**Macaca mulatta PYGM, Alpha-1,4 glucan phosphorylase**

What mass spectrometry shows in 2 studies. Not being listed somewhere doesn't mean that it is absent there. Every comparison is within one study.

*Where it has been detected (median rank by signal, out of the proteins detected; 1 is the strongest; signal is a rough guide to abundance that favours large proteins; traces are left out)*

skin of back [no. 100 of 5300 (1 study)]
facial skin [no. 100 of 3400 (1 study)]
heart [no. 120 of 3300 (1 study)]
aortic arch [no. 170 of 4800 (1 study)]
hypothalamus [no. 190 of 6100 (1 study)]
carotid artery [no. 180 of 4500 (1 study)]
supramarginal gyrus [no. 220 of 6200 (1 study)]
superior temporal gyrus [no. 230 of 6000 (1 study)]
frontal pole [no. 270 of 6000 (1 study)]
hippocampus [no. 270 of 5800 (1 study)]
adrenal gland [no. 390 of 7100 (1 study)]
femoral vein [no. 280 of 3300 (1 study)]
thyroid gland [no. 370 of 5000 (1 study)]
primary visual cortex [no. 180 of 1200 (1 study)]
cecum [no. 440 of 6500 (1 study)]
dorsolateral prefrontal cortex [no. 200 of 1100 (1 study)]
ileocecum [no. 450 of 5300 (1 study)]
femoral artery [no. 380 of 3500 (1 study)]
pituitary gland [no. 560 of 7200 (1 study)]
entorhinal cortex [no. 240 of 1300 (1 study)]
duodenum [no. 640 of 5900 (1 study)]
fallopian tube [no. 700 of 6400 (1 study)]
thymus [no. 830 of 6800 (1 study)]
ovary [no. 670 of 4400 (1 study)]
liver [no. 800 of 4900 (1 study)]
lung [no. 1100 of 6200 (1 study)]
stomach [no. 1500 of 6600 (1 study)]
uterus [no. 1500 of 4800 (1 study)]
kidney [no. 2300 of 5900 (1 study)]
spleen [no. 2500 of 6400 (1 study)]